DG 16:0_24:1

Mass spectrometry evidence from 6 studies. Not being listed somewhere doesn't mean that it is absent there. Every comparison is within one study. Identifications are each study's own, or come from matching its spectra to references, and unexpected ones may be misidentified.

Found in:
- MIA PaCa-2 cells (Homo sapiens): 2 studies
- Abram cells (Canis lupus familiaris): 1 study
- Angus cells (Canis lupus familiaris): 1 study
- Bliley cells (Canis lupus familiaris): 1 study
- C2 cells (Canis lupus familiaris): 1 study
- CML6M cells (Canis lupus familiaris): 1 study
- CMT12 cells (Canis lupus familiaris): 1 study
- CMT27 cells (Canis lupus familiaris): 1 study
- CTAC cells (Canis lupus familiaris): 1 study
- D17 cells (Canis lupus familiaris): 1 study
- DH82 cells (Canis lupus familiaris): 1 study
- Gracie cells (Canis lupus familiaris): 1 study
- HMPOS cells (Canis lupus familiaris): 1 study
- Jones cells (Canis lupus familiaris): 1 study
- Moresco cells (Canis lupus familiaris): 1 study
- Nike cells (Canis lupus familiaris): 1 study
- OS24 cells (Canis lupus familiaris): 1 study
- OSA8 cells (Canis lupus familiaris): 1 study
- SB cells (Canis lupus familiaris): 1 study
- STSA-1 cells (Canis lupus familiaris): 1 study
- Tyler1 cells (Canis lupus familiaris): 1 study
- Tyler2 cells (Canis lupus familiaris): 1 study
- Yamane cells (Canis lupus familiaris): 1 study
- HEK293 cells (Homo sapiens): 1 study
- 22Rv1 cells (Homo sapiens): 1 study
- A375 cells (Homo sapiens): 1 study
- PANC-1 cells (Homo sapiens): 1 study